Irgc, Interferon-inducible GTPase 5, Mus musculus

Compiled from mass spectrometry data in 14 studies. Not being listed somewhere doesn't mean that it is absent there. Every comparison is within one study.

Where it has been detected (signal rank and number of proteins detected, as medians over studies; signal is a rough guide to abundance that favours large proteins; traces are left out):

* testis — #230 of 4400 (6 studies, 160 to 330)
* round spermatids — #1100 of 6100 (2 studies, 980 to 1200)
* sperm — #1600 of 4600 (2 studies, 510 to 2700)

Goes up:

* round spermatids vs late diplotene spermatocytes [sorted male germ cells from mouse testis]: 1200x (n=3)
* zygotene vs leptotene spermatocytes [sorted male germ cells from mouse testis]: 16x (n=3)

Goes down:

* activated vs naive [primary B cells from mouse lymph nodes]: quantified only in Naive (n=3)
* anti-CD40 (40 h) vs naive [B cells purified from lymph nodes of adult C57BL/6 mice]: quantified only in naive (n=3)
* anti-CD40 + IL-4 (40 h) vs naive [B cells purified from lymph nodes of adult C57BL/6 mice]: quantified only in naive (n=3)
* anti-IgM (40 h) vs naive [B cells purified from lymph nodes of adult C57BL/6 mice]: quantified only in naive (n=3)
* anti-IgM + anti-CD40 (40 h) vs naive [B cells purified from lymph nodes of adult C57BL/6 mice]: quantified only in naive (n=3); this study has 2 more such comparisons
* Tmem232 knockout vs wild type [sperm from the cauda epididymis of 8-week-old male mice]: 2.4x (n=3)
* human aromatase overexpression (AROM+) vs wild type [testis of 11-month-old male mice]: 2.5x (n=3)
* Mov10l1 conditional knockout vs littermate control [testes of adult mice]: 69x (n=5)
* NHWD870 (4 mg/kg, 3 weeks) vs untreated [testis of six-week-old male C57 mice]: 1.7x (n=3)

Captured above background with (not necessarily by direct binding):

* ASZ1 pull-down vs IgG control [anti-IgG and anti-ASZ1 immunoprecipitates from adult wild-type mouse testis]: quantified only in ASZ1 IP (n=2)